**EOG090X00RJ – 116 kDa U5 small nuclear ribonucleoprotein component, Daphnia magna**

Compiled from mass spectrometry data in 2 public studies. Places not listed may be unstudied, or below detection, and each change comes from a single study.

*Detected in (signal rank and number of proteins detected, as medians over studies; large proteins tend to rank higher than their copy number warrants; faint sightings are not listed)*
whole organism  rank 1100 of 2300 (1 study)
gut  rank 1700 of 5000 (1 study)
whole body  rank 1900 of 4400 (1 study)